== Glycine max CCR, Epimerase domain-containing protein [A0A0R0HCJ1] ==

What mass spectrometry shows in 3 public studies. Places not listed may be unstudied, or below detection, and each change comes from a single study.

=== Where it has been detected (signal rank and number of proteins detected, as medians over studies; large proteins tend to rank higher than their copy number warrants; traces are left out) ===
- root  rank 1400 of 5500 (1 study)
- radicle  rank 1700 of 3100 (1 study)
- leaf  rank 3400 of 7200 (1 study)